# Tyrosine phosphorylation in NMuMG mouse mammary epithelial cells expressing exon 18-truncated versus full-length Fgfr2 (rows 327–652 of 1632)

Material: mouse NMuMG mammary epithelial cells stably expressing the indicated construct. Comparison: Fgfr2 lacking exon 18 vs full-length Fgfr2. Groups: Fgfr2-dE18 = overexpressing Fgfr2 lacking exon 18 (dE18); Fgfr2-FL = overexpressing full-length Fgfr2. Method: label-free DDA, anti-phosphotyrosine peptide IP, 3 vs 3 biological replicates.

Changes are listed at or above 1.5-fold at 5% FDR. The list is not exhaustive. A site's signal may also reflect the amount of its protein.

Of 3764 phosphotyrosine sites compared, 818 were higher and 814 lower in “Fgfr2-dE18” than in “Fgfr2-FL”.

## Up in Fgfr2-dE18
gene	residue	accession	protein	factor	same direction in
Errfi1	Y409	Q99JZ7	ERBB receptor feedback inhibitor 1	4×	3/3
Gnai2	Y69	P08752	Guanine nucleotide-binding protein G(i) subunit alpha-2	4×	2/2
Cacnb2	Y562	Q8CC27	Voltage-dependent L-type calcium channel subunit beta-2	4×	3/3
Pdlim7	Y234	Q3TJD7	PDZ and LIM domain protein 7	4×	2/2
Pip5k1b	Y498	P70181	Phosphatidylinositol 4-phosphate 5-kinase type-1 beta	4×	2/2
Apbb2	Y306	Q9DBR4	Amyloid beta precursor protein binding family B member 2	3.9×	3/3
Slc20a2	Y386	Q80UP8	Sodium-dependent phosphate transporter 2	3.9×	2/2
Pi4ka	Y2098	E9Q3L2	Phosphatidylinositol 4-kinase alpha	3.9×	3/3
Cr1l	Y441	Q64735	Complement component receptor 1-like protein	3.9×	3/3
Pi4ka	Y700	E9Q3L2	Phosphatidylinositol 4-kinase alpha	3.9×	2/2
Myo1e	Y440	E9Q634	Unconventional myosin-Ie	3.9×	3/3
Rasa3	Y79	Q60790	Ras GTPase-activating protein 3	3.9×	3/3
Ccdc88a	Y1252	Q5SNZ0	Girdin	3.9×	3/3
Snx9	Y177	Q91VH2	Sorting nexin-9	3.9×	3/3
Bag3	Y246	Q9JLV1	BAG family molecular chaperone regulator 3	3.8×	3/3
Fnbp1l	Y588	Q8K012	Formin-binding protein 1-like	3.8×	3/3
Rab35	Y5	Q6PHN9	Ras-related protein Rab-35	3.8×	3/3
Blnk	Y189	Q9QUN3	B-cell linker protein	3.8×	3/3
Tln2	Y72	Q71LX4	Talin-2	3.8×	3/3
Slc5a3	Y631	Q9JKZ2	Sodium/myo-inositol cotransporter	3.8×	3/3
Atp6v1a	Y464	P50516	V-type proton ATPase catalytic subunit A	3.8×	3/3
Vat1	Y72	Q62465	Synaptic vesicle membrane protein VAT-1 homolog	3.8×	3/3
Errfi1	Y211	Q99JZ7	ERBB receptor feedback inhibitor 1	3.8×	3/3
Anxa6	Y340	P14824	Annexin A6	3.8×	3/3
Lysmd2	Y208	Q9D7V2	LysM and putative peptidoglycan-binding domain-containing protein 2	3.7×	3/3
Rasa3	Y66	Q60790	Ras GTPase-activating protein 3	3.7×	3/3
Q91Z58	Y1159	Q91Z58	Uncharacterized protein C6orf132 homolog	3.7×	3/3
Gnai3	Y69	Q9DC51	Guanine nucleotide-binding protein G(i) subunit alpha-3	3.7×	3/3
Ehd1	Y426	Q9WVK4	EH domain-containing protein 1	3.7×	3/3
Ghr	Y545	P16882	Growth hormone receptor	3.7×	3/3
Stx4	Y251	P70452	Syntaxin-4	3.6×	3/3
Exoc2	Y299	Q9D4H1	Exocyst complex component 2	3.6×	3/3
Dock8	Y938	Q8C147	Dedicator of cytokinesis protein 8	3.6×	3/3
Eps8	Y484	Q08509	Epidermal growth factor receptor kinase substrate 8	3.6×	3/3
Krt8	Y210	P11679	Keratin, type II cytoskeletal 8	3.6×	3/3
Pkp4	Y1170	Q68FH0	Plakophilin-4	3.6×	2/2
Stxbp1	Y499	O08599	Syntaxin-binding protein 1	3.6×	3/3
Ifitm2	Y26	Q99J93	Interferon-induced transmembrane protein 2	3.6×	3/3
Phf5a	Y70	P83870	PHD finger-like domain-containing protein 5A	3.6×	2/2
Cttn	Y154	Q60598	Src substrate cortactin	3.5×	3/3
Myo5b	Y1110	P21271	Unconventional myosin-Vb	3.5×	2/2
Frmd6	Y607	Q8C0V9	FERM domain-containing protein 6	3.5×	3/3
Eeig2	Y188	Q8BQS4	EEIG family member 2	3.5×	3/3
Septin9	Y276	Q80UG5	Septin-9	3.5×	3/3
Mprip	Y944	P97434	Myosin phosphatase Rho-interacting protein	3.5×	3/3
Errfi1	Y394	Q99JZ7	ERBB receptor feedback inhibitor 1	3.5×	3/3
Basp1	Y12	Q91XV3	Brain acid soluble protein 1	3.5×	2/2
Irs1	Y1173	P35569	Insulin receptor substrate 1	3.4×	3/3
Eps8	Y601	Q08509	Epidermal growth factor receptor kinase substrate 8	3.4×	2/2
Cltc	Y899	Q68FD5	Clathrin heavy chain 1	3.4×	3/3
Slc12a4	Y62	Q9JIS8	Solute carrier family 12 member 4	3.4×	3/3
Eno1	Y287	P17182	Alpha-enolase	3.4×	3/3
Baiap2	Y164	Q8BKX1	BAR/IMD domain-containing adapter protein 2	3.4×	3/3
Cldn4	Y209	O35054	Claudin-4	3.4×	3/3
Speg	Y1605	Q62407	Striated muscle-specific serine/threonine-protein kinase	3.4×	3/3
Got2	Y96	P05202	Aspartate aminotransferase, mitochondrial	3.3×	3/3
Anxa1	Y39	P10107	Annexin A1	3.3×	3/3
Ghr	Y639	P16882	Growth hormone receptor	3.3×	3/3
Tamalin	Y284	Q9JJA9	General receptor for phosphoinositides 1-associated scaffold protein	3.3×	2/2
Rars1	Y382	Q9D0I9	Arginine--tRNA ligase, cytoplasmic	3.3×	3/3
Drg1	Y335	P32233	Developmentally-regulated GTP-binding protein 1	3.3×	3/3
Yaf2	Y22	Q99LW6	YY1-associated factor 2	3.2×	3/3
Dvl1	Y346	P51141	Segment polarity protein dishevelled homolog DVL-1	3.2×	3/3
Slc12a4	Y61	Q9JIS8	Solute carrier family 12 member 4	3.2×	3/3
Nhsl1	Y134	Q8CAF4	NHS-like protein 1	3.2×	3/3
Pls3	Y79	Q99K51	Plastin-3	3.2×	3/3
Psma5	Y26	Q9Z2U1	Proteasome subunit alpha type-5	3.2×	3/3
Trip10	Y592	Q8CJ53	Cdc42-interacting protein 4	3.2×	3/3
Hspe1	Y88	Q64433	10 kDa heat shock protein, mitochondrial	3.2×	3/3
Ubtd2	Y216	Q6PGH0	Ubiquitin domain-containing protein 2	3.2×	3/3
Ppp5c	Y44	Q60676	Serine/threonine-protein phosphatase 5	3.2×	3/3
Glrx3	Y304	Q9CQM9	Glutaredoxin-3	3.2×	3/3
Dtna	Y705	Q9D2N4	Dystrobrevin alpha	3.2×	2/2
Gpsm1	Y308	Q6IR34	G-protein-signaling modulator 1	3.2×	3/3
Gdi2	Y38	Q61598	Rab GDP dissociation inhibitor beta	3.2×	3/3
Pstpip2	Y323	Q99M15	Proline-serine-threonine phosphatase-interacting protein 2	3.2×	3/3
Triobp	Y1970	Q99KW3	TRIO and F-actin-binding protein	3.2×	3/3
Ptch1	Y661	Q61115	Protein patched homolog 1	3.1×	3/3
Wasf2	Y155	Q8BH43	Actin-binding protein WASF2	3.1×	3/3
Smad2	Y366	Q62432	Mothers against decapentaplegic homolog 2	3.1×	2/2
Pin4	Y122	Q9CWW6	Peptidyl-prolyl cis-trans isomerase NIMA-interacting 4	3.1×	3/3
Scrib	Y1254	Q80U72	Protein scribble homolog	3.1×	3/3
Gmfg	Y84	Q9ERL7	Glia maturation factor gamma	3.1×	3/3
Pxn	Y409	Q8VI36	Paxillin	3.1×	2/2
Itsn2	Y554	Q9Z0R6	Intersectin-2	3.1×	3/3
Atp6v1h	Y388	Q8BVE3	V-type proton ATPase subunit H	3.1×	3/3
Lin7c	Y118	O88952	Protein lin-7 homolog C	3.1×	2/2
Npepps	Y296	Q11011	Puromycin-sensitive aminopeptidase	3.1×	3/3
Pacsin3	Y418	Q99JB8	Protein kinase C and casein kinase II substrate protein 3	3.1×	3/3
Myo18a	Y1136	Q9JMH9	Unconventional myosin-XVIIIa	3.1×	2/2
Spc25	Y143	Q3UA16	Kinetochore protein Spc25	3.1×	3/3
Arhgap39	Y182	P59281	Rho GTPase-activating protein 39	3.1×	2/2
Mtmr1	Y87	Q9Z2C4	Phosphatidylinositol-3-phosphate phosphatase MTMR1	3.1×	3/3
Abtb2	Y320	Q7TQI7	Ankyrin repeat and BTB/POZ domain-containing protein 2	3×	3/3
Cdc42bpb	Y1640	Q7TT50	Serine/threonine-protein kinase MRCK beta	3×	3/3
Sema6d	Y728	Q76KF0	Semaphorin-6D	3×	3/3
Pkp4	Y1154	Q68FH0	Plakophilin-4	3×	3/3
Cttn	Y228	Q60598	Src substrate cortactin	3×	3/3
Dlg3	Y705	P70175	Disks large homolog 3	3×	3/3
Diaph2	Y662	O70566	Protein diaphanous homolog 2	3×	3/3
Steap1	Y27	Q9CWR7	STEAP1 protein	3×	2/2
Cnn3	Y182	Q9DAW9	Calponin-3	3×	2/2
Sema6d	Y1031	Q76KF0	Semaphorin-6D	3×	2/2
Tmem30a	Y5	Q8VEK0	Cell cycle control protein 50A	3×	2/2
Bpnt1	Y293	Q9Z0S1	3'(2'),5'-bisphosphate nucleotidase 1	3×	3/3
Gnas	Y1036	Q6R0H7-4	Guanine nucleotide-binding protein G(s) subunit alpha isoforms XLas	3×	3/3
Pgam1	Y133	Q9DBJ1	Phosphoglycerate mutase 1	3×	2/2
Peak1	Y1361	Q69Z38	Inactive tyrosine-protein kinase PEAK1	3×	3/3
Ube2f	Y179	Q9CY34	NEDD8-conjugating enzyme UBE2F	3×	2/2
Itgb4	Y1189	A2A863	Integrin beta-4	3×	3/3
Actr3	Y233	Q99JY9	Actin-related protein 3	3×	3/3
Frmd4a	Y819	Q8BIE6	FERM domain-containing protein 4A	3×	3/3
Atp2b1	Y11	G5E829	Plasma membrane calcium-transporting ATPase 1	2.9×	3/3
Pxn	Y468	Q8VI36	Paxillin	2.9×	3/3
Mak16	Y62	Q8BGS0	Protein MAK16 homolog	2.9×	3/3
Pla2g4a	Y456	P47713	Cytosolic phospholipase A2	2.9×	3/3
Cbfb	Y96	Q08024	Core-binding factor subunit beta	2.9×	3/3
Snap29	Y191	Q9ERB0	Synaptosomal-associated protein 29	2.9×	3/3
Slc20a2	Y344	Q80UP8	Sodium-dependent phosphate transporter 2	2.9×	3/3
Msn	Y556	P26041	Moesin	2.9×	3/3
Ptk7	Y952	Q8BKG3	Inactive tyrosine-protein kinase 7	2.9×	2/2
Crip2	Y75	Q9DCT8	Cysteine-rich protein 2	2.9×	2/2
Eps15	Y850	P42567	Epidermal growth factor receptor substrate 15	2.9×	3/3
Acsl4	Y611	Q9QUJ7	Long-chain-fatty-acid--CoA ligase 4	2.9×	3/3
Q8K207	Y113	Q8K207	Uncharacterized protein C1orf21 homolog	2.9×	3/3
Cadm1	Y454	Q8R5M8	Cell adhesion molecule 1	2.9×	3/3
Actn1	Y12	Q7TPR4	Alpha-actinin-1	2.9×	3/3
Eps8	Y524	Q08509	Epidermal growth factor receptor kinase substrate 8	2.9×	3/3
Plec	Y4162	Q9QXS1	Plectin	2.9×	3/3
Cdc37	Y279	Q61081	Hsp90 co-chaperone Cdc37	2.9×	2/2
Map1b	Y1900	P14873	Microtubule-associated protein 1B	2.9×	3/3
Cap1	Y351	P40124	Adenylyl cyclase-associated protein 1	2.9×	2/2
Cfap418	Y155	Q3UJP5	Cilia- and flagella-associated protein 418	2.9×	3/3
Rnf146	Y105	Q9CZW6	E3 ubiquitin-protein ligase RNF146	2.8×	3/3
Epb41l1	Y68	Q9Z2H5	Band 4.1-like protein 1	2.8×	3/3
Ank3	Y1851	G5E8K5	Ankyrin-3	2.8×	2/2
Rasa2	Y52	P58069	Ras GTPase-activating protein 2	2.8×	3/3
Tes	Y342	P47226	Testin	2.8×	3/3
Sh3pxd2b	Y508	A2AAY5	SH3 and PX domain-containing protein 2B	2.8×	2/2
Sh3pxd2b	Y157	A2AAY5	SH3 and PX domain-containing protein 2B	2.8×	3/3
Igbp1	Y260	Q61249	Immunoglobulin-binding protein 1	2.8×	3/3
Myo9b	Y739	Q9QY06	Unconventional myosin-IXb	2.8×	2/2
Slc5a3	Y565	Q9JKZ2	Sodium/myo-inositol cotransporter	2.8×	3/3
Arap1	Y739	Q4LDD4	Arf-GAP with Rho-GAP domain, ANK repeat and PH domain-containing protein 1	2.8×	2/2
Ube2l3	Y147	P68037	Ubiquitin-conjugating enzyme E2 L3	2.8×	2/2
Dip2b	Y97	Q3UH60	Disco-interacting protein 2 homolog B	2.8×	2/2
Errfi1	Y209	Q99JZ7	ERBB receptor feedback inhibitor 1	2.8×	3/3
Capg	Y2	P24452	Macrophage-capping protein	2.8×	3/3
Taok3	Y256	Q8BYC6	Serine/threonine-protein kinase TAO3	2.8×	3/3
Casp3	Y32	P70677	Caspase-3	2.8×	3/3
Orai2	Y34	Q8BH10	Protein orai-2	2.8×	2/2
Cdc37	Y4	Q61081	Hsp90 co-chaperone Cdc37	2.8×	2/2
Ccdc88a	Y1381	Q5SNZ0	Girdin	2.8×	3/3
Mprip	Y717	P97434	Myosin phosphatase Rho-interacting protein	2.8×	3/3
Elmo2	Y361	Q8BHL5	Engulfment and cell motility protein 2	2.8×	3/3
Melk	Y4	Q61846	Maternal embryonic leucine zipper kinase	2.8×	3/3
Srxn1	Y91	Q9D975	Sulfiredoxin-1	2.8×	2/2

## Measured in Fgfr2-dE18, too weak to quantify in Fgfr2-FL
symbol	residue	protein id	description	replicates detected
Hnrnpab	Y178	Q99020	Heterogeneous nuclear ribonucleoprotein A/B	3/3
Cemip2	Y27	Q5FWI3	Cell surface hyaluronidase	3/3
Errfi1	Y402	Q99JZ7	ERBB receptor feedback inhibitor 1	3/3
Slc6a8	Y606	Q8VBW1	Sodium- and chloride-dependent creatine transporter 1	3/3
Tab3	Y55	Q571K4	TGF-beta-activated kinase 1 and MAP3K7-binding protein 3	3/3
Rnf14	Y39	Q9JI90	E3 ubiquitin-protein ligase RNF14	3/3
Sav1	Y134	Q8VEB2	Protein salvador homolog 1	3/3
Rab24	Y37	P35290	Ras-related protein Rab-24	3/3
Map1b	Y1901	P14873	Microtubule-associated protein 1B	3/3
Disp1	Y1174	Q3TDN0	Protein dispatched homolog 1	3/3
Iqsec1	Y190	Q8R0S2	IQ motif and SEC7 domain-containing protein 1	3/3
Gchfr	Y3	P99025	GTP cyclohydrolase 1 feedback regulatory protein	3/3

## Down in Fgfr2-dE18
gene	residue	accession	description	factor	same direction in
Shb	Y240	Q6PD21	SH2 domain-containing adapter protein B	5.1×	3/3
Mapk1	Y185	P63085	Mitogen-activated protein kinase 1	5.1×	3/3
Bcar1	Y228	Q61140	Breast cancer anti-estrogen resistance protein 1	5.1×	3/3
Plcg1	Y518	Q62077	1-phosphatidylinositol 4,5-bisphosphate phosphodiesterase gamma-1	5×	3/3
Sptbn1	Y493	Q62261	Spectrin beta chain, non-erythrocytic 1	5×	3/3
Cavin1	Y318	O54724	Caveolae-associated protein 1	5×	2/2
Flnb	Y1684	Q80X90	Filamin-B	4.9×	2/2
Pdap1	Y17	Q3UHX2	28 kDa heat- and acid-stable phosphoprotein	4.8×	3/3
Dyrk1a	Y321	Q61214	Dual specificity tyrosine-phosphorylation-regulated kinase 1A	4.8×	3/3
Tjp1	Y1061	P39447	Tight junction protein 1	4.8×	3/3
Ifit2	Y353	Q64112	Interferon-induced protein with tetratricopeptide repeats 2	4.8×	2/2
Bcar1	Y366	Q61140	Breast cancer anti-estrogen resistance protein 1	4.8×	3/3
Crkl	Y251	P47941	Crk-like protein	4.8×	3/3
Vcam1	Y729	P29533	Vascular cell adhesion protein 1	4.7×	3/3
Fgfr3	Y642	Q61851	Fibroblast growth factor receptor 3	4.7×	2/2
Cgn	Y307	P59242	Cingulin	4.7×	3/3
Arpp19	Y59	P56212	cAMP-regulated phosphoprotein 19	4.7×	3/3
Ppp1r12b	Y712	Q8BG95	Protein phosphatase 1 regulatory subunit 12B	4.7×	2/2
Epha2	Y629	Q03145	Ephrin type-A receptor 2	4.6×	2/2
Tnk2	Y284	O54967	Activated CDC42 kinase 1	4.6×	2/2
Dok1	Y361	P97465	Docking protein 1	4.6×	3/3
Ugdh	Y108	O70475	UDP-glucose 6-dehydrogenase	4.6×	2/2
Arhgap12	Y241	Q8C0D4	Rho GTPase-activating protein 12	4.6×	3/3
Tnfrsf21	Y452	Q9EPU5	Tumor necrosis factor receptor superfamily member 21	4.5×	2/2
Tns3	Y584	Q5SSZ5	Tensin-3	4.5×	3/3
Tgfbr2	Y424	Q62312	TGF-beta receptor type-2	4.4×	3/3
Haus8	Y38	Q99L00	HAUS augmin-like complex subunit 8	4.4×	3/3
Mapk3	Y205	Q63844	Mitogen-activated protein kinase 3	4.4×	3/3
Cgn	Y99	P59242	Cingulin	4.4×	3/3
Sgms1	Y12	Q8VCQ6	Phosphatidylcholine:ceramide cholinephosphotransferase 1	4.4×	3/3
Syk	Y202	P48025	Tyrosine-protein kinase SYK	4.4×	3/3
Prkci	Y136	Q62074	Protein kinase C iota type	4.4×	3/3
Ckap2	Y175	Q3V1H1	Cytoskeleton-associated protein 2	4.4×	2/2
Bcar1	Y132	Q61140	Breast cancer anti-estrogen resistance protein 1	4.4×	3/3
Mapk14	Y182	P47811	Mitogen-activated protein kinase 14	4.3×	3/3
Arhgef7	Y811	Q9ES28	Rho guanine nucleotide exchange factor 7	4.3×	3/3
Nono	Y160	Q99K48	Non-POU domain-containing octamer-binding protein	4.3×	2/2
Sptbn1	Y1811	Q62261	Spectrin beta chain, non-erythrocytic 1	4.3×	3/3
Bcar1	Y376	Q61140	Breast cancer anti-estrogen resistance protein 1	4.3×	3/3
Tns3	Y856	Q5SSZ5	Tensin-3	4.3×	2/2
Garem1	Y74	Q3UFT3	GRB2-associated and regulator of MAPK protein	4.3×	2/2
Arhgap42	Y691	B2RQE8	Rho GTPase-activating protein 42	4.2×	3/3
H3c2	Y42	P84228	Histone H3.2	4.2×	2/2
Plcg1	Y407	Q62077	1-phosphatidylinositol 4,5-bisphosphate phosphodiesterase gamma-1	4.2×	3/3
Rbm47	Y283	Q91WT8	RNA-binding protein 47	4.2×	2/2
Gab2	Y406	Q9Z1S8	GRB2-associated-binding protein 2	4.2×	2/2
Nme2	Y151	Q01768	Nucleoside diphosphate kinase B	4.2×	2/2
Src	Y529	P05480	Proto-oncogene tyrosine-protein kinase Src	4.2×	3/3
Ctnna1	Y177	P26231	Catenin alpha-1	4.2×	2/2
Vps13b	Y1015	Q80TY5	Intermembrane lipid transfer protein VPS13B	4.2×	2/2
Vcl	Y822	Q64727	Vinculin	4.2×	3/3
Oas1a	Y108	P11928	2'-5'-oligoadenylate synthase 1A	4.2×	2/2
Usp8	Y679	Q80U87	Ubiquitin carboxyl-terminal hydrolase 8	4.2×	3/3
Pde8a	Y315	O88502	High affinity cAMP-specific and IBMX-insensitive 3',5'-cyclic phosphodiesterase 8A	4.1×	3/3
Ctnna1	Y419	P26231	Catenin alpha-1	4.1×	3/3
Sorbs2	Y198	Q3UTJ2	Sorbin and SH3 domain-containing protein 2	4.1×	3/3
Tmem106b	Y18	Q80X71	Transmembrane protein 106B	4.1×	3/3
Ptk2	Y861	P34152	Focal adhesion kinase 1	4.1×	3/3
Dyrk4	Y379	Q8BI55	Dual specificity tyrosine-phosphorylation-regulated kinase 4	4.1×	3/3
Wasl	Y253	Q91YD9	Actin nucleation-promoting factor WASL	4.1×	3/3
Irs2	Y814	P81122	Insulin receptor substrate 2	4.1×	2/2
Pip4p2	Y28	Q9CZX7	Type 2 phosphatidylinositol 4,5-bisphosphate 4-phosphatase	4.1×	3/3
Tln1	Y1777	P26039	Talin-1	4×	3/3
Cilk1	Y159	Q9JKV2	Serine/threonine-protein kinase ICK	4×	2/2
Dysf	Y199	Q9ESD7	Dysferlin	4×	2/2
Acad11	Y323	Q80XL6	Acyl-CoA dehydrogenase family member 11	4×	3/3
Cdkl5	Y171	Q3UTQ8	Cyclin-dependent kinase-like 5	4×	3/3
Rps27l	Y31	Q6ZWY3	Small ribosomal subunit protein eS27-like	4×	3/3
Iqgap1	Y831	Q9JKF1	Ras GTPase-activating-like protein IQGAP1	3.9×	2/2
Son	Y923	Q9QX47	Protein SON	3.9×	2/2
Pik3r2	Y458	O08908	Phosphatidylinositol 3-kinase regulatory subunit beta	3.9×	3/3
Tppp3	Y160	Q9CRB6	Tubulin polymerization-promoting protein family member 3	3.9×	2/2
Sfpq	Y373	Q8VIJ6	Splicing factor, proline- and glutamine-rich	3.9×	2/2
Vcl	Y692	Q64727	Vinculin	3.9×	3/3
Tgfbr2	Y470	Q62312	TGF-beta receptor type-2	3.9×	3/3
Ptk2b	Y722	Q9QVP9	Protein-tyrosine kinase 2-beta	3.9×	2/2
Kif23	Y583	E9Q5G3	Kinesin-like protein KIF23	3.8×	2/2
Gab2	Y263	Q9Z1S8	GRB2-associated-binding protein 2	3.8×	2/2
Bcar3	Y424	Q9QZK2	Breast cancer anti-estrogen resistance protein 3 homolog	3.8×	3/3
Sft2d3	Y11	Q9CSV6	Vesicle transport protein SFT2C	3.8×	3/3
Hook2	Y561	Q7TMK6	Protein Hook homolog 2	3.8×	3/3
Fam219b	Y135	Q14DQ1	Protein FAM219B	3.8×	2/2
Snrnp70	Y146	Q62376	U1 small nuclear ribonucleoprotein 70 kDa	3.8×	3/3
Kirrel3	Y689	Q8BR86	Kin of IRRE-like protein 3	3.8×	3/3
Mapk8	Y185	Q91Y86	Mitogen-activated protein kinase 8	3.7×	3/3
Tjp1	Y1100	P39447	Tight junction protein 1	3.7×	3/3
Ptk2b	Y418	Q9QVP9	Protein-tyrosine kinase 2-beta	3.7×	3/3
Plcg1	Y771	Q62077	1-phosphatidylinositol 4,5-bisphosphate phosphodiesterase gamma-1	3.7×	3/3
Nav1	Y610	Q8CH77	Neuron navigator 1	3.7×	3/3
Tjp1	Y198	P39447	Tight junction protein 1	3.7×	3/3
Bri3	Y57	P28662	Membrane protein BRI3	3.7×	3/3
Abl2	Y439	Q4JIM5	Tyrosine-protein kinase ABL2	3.7×	3/3
Mapk11	Y182	Q9WUI1	Mitogen-activated protein kinase 11	3.7×	3/3
Lyn	Y508	P25911	Tyrosine-protein kinase Lyn	3.7×	3/3
Erbb2	Y878	P70424	Receptor tyrosine-protein kinase erbB-2	3.6×	3/3
Lpp	Y333	Q8BFW7	Lipoma-preferred partner homolog	3.6×	3/3
Rps6ka3	Y356	P18654	Ribosomal protein S6 kinase alpha-3	3.6×	3/3
Pkp4	Y477	Q68FH0	Plakophilin-4	3.6×	3/3
Tln1	Y1737	P26039	Talin-1	3.6×	2/2
Gcc1	Y531	Q9D4H2	GRIP and coiled-coil domain-containing protein 1	3.6×	2/2
Git1	Y554	Q68FF6	ARF GTPase-activating protein GIT1	3.6×	3/3
Zfpl1	Y235	Q9DB43	Zinc finger protein-like 1	3.6×	3/3
Afdn	Y94	Q9QZQ1	Afadin	3.6×	3/3
Src	Y186	P05480	Proto-oncogene tyrosine-protein kinase Src	3.5×	3/3
Ptpn12	Y64	P35831	Tyrosine-protein phosphatase non-receptor type 12	3.5×	2/2
Fam83b	Y683	Q0VBM2	Protein FAM83B	3.5×	3/3
Jup	Y480	Q02257	Junction plakoglobin	3.5×	3/3
Hipk3	Y359	Q9ERH7	Homeodomain-interacting protein kinase 3	3.5×	3/3
Pkp4	Y223	Q68FH0	Plakophilin-4	3.5×	3/3
Fgfr2	Y371	Fgfr2-Bicc1-T2A-Puro	Fibroblast growth factor receptor 2	3.5×	3/3
Arhgap18	Y41	Q8K0Q5	Rho GTPase-activating protein 18	3.5×	2/2
Magi1	Y373	Q6RHR9	Membrane-associated guanylate kinase, WW and PDZ domain-containing protein 1	3.5×	3/3
Arfgap2	Y444	Q99K28	ADP-ribosylation factor GTPase-activating protein 2	3.5×	2/2
Actn1	Y193	Q7TPR4	Alpha-actinin-1	3.5×	3/3
Plcg1	Y472	Q62077	1-phosphatidylinositol 4,5-bisphosphate phosphodiesterase gamma-1	3.5×	2/2
H2bc4	Y43	Q6ZWY9	Histone H2B type 1-C/E/G	3.4×	3/3
Met	Y1232	P16056	Hepatocyte growth factor receptor	3.4×	3/3
Cobll1	Y817	Q3UMF0	Cordon-bleu protein-like 1	3.4×	3/3
Plcg1	Y1253	Q62077	1-phosphatidylinositol 4,5-bisphosphate phosphodiesterase gamma-1	3.4×	3/3
Sorbs2	Y172	Q3UTJ2	Sorbin and SH3 domain-containing protein 2	3.4×	3/3
Sorbs2	Y971	Q3UTJ2	Sorbin and SH3 domain-containing protein 2	3.4×	3/3
Ptpn13	Y2210	Q64512	Tyrosine-protein phosphatase non-receptor type 13	3.4×	3/3
Tln1	Y1116	P26039	Talin-1	3.3×	3/3
Fam219b	Y59	Q14DQ1	Protein FAM219B	3.3×	3/3
Hsph1	Y644	Q61699	Heat shock protein 105 kDa	3.3×	2/2
Crk	Y136	Q64010	Adapter molecule crk	3.3×	3/3
Nedd9	Y165	O35177	Enhancer of filamentation 1	3.3×	2/2
Myof	Y940	Q69ZN7	Myoferlin	3.3×	2/2
Nck1	Y105	Q99M51	SH2/SH3 adapter protein Nck1	3.3×	3/3
Alyref	Y76	O08583	THO complex subunit 4	3.3×	2/2
Lpp	Y318	Q8BFW7	Lipoma-preferred partner homolog	3.3×	3/3
Lyn	Y397	P25911	Tyrosine-protein kinase Lyn	3.3×	2/2
Slc30a5	Y383	Q8R4H9	Proton-coupled zinc antiporter SLC30A5	3.3×	3/3
Tmem106b	Y51	Q80X71	Transmembrane protein 106B	3.3×	3/3
Cobll1	Y961	Q3UMF0	Cordon-bleu protein-like 1	3.3×	3/3
Pak2	Y194	Q8CIN4	Serine/threonine-protein kinase PAK 2	3.2×	2/2
Tjp2	Y1095	Q9Z0U1	Tight junction protein 2	3.2×	3/3
Fyn	Y531	P39688	Tyrosine-protein kinase Fyn	3.2×	2/2
Frk	Y199	Q922K9	Tyrosine-protein kinase FRK	3.2×	3/3
Ttyh2	Y424	Q3TH73	Protein tweety homolog 2	3.2×	3/3
Pik3r1	Y580	P26450	Phosphatidylinositol 3-kinase regulatory subunit alpha	3.2×	3/3
Fgfr3	Y641	Q61851	Fibroblast growth factor receptor 3	3.2×	2/2
Lpp	Y45	Q8BFW7	Lipoma-preferred partner homolog	3.2×	3/3
Egfr	Y1197	Q01279	Epidermal growth factor receptor	3.2×	3/3
Traf4	Y166	Q61382	TNF receptor-associated factor 4	3.2×	3/3
Cog4	Y123	Q8R1U1	Conserved oligomeric Golgi complex subunit 4	3.2×	3/3
Arhgef10l	Y152	A2AWP8	Rho guanine nucleotide exchange factor 10-like protein	3.2×	3/3
Vti1a	Y95	O89116	Vesicle transport through interaction with t-SNAREs homolog 1A	3.1×	3/3
Wwp2	Y41	Q9DBH0	NEDD4-like E3 ubiquitin-protein ligase WWP2	3.1×	2/2
Krt19	Y133	P19001	Keratin, type I cytoskeletal 19	3.1×	3/3
Myof	Y633	Q69ZN7	Myoferlin	3.1×	2/2
Sorbs1	Y1198	Q62417	Sorbin and SH3 domain-containing protein 1	3.1×	2/2
Rnf25	Y429	Q9QZR0	E3 ubiquitin-protein ligase RNF25	3.1×	2/2
Igsf11	Y317	P0C673	Immunoglobulin superfamily member 11	3.1×	2/2
Golga5	Y42	Q9QYE6	Golgin subfamily A member 5	3.1×	3/3
Nedd9	Y316	O35177	Enhancer of filamentation 1	3.1×	2/2
Cttn	Y421	Q60598	Src substrate cortactin	3.1×	2/2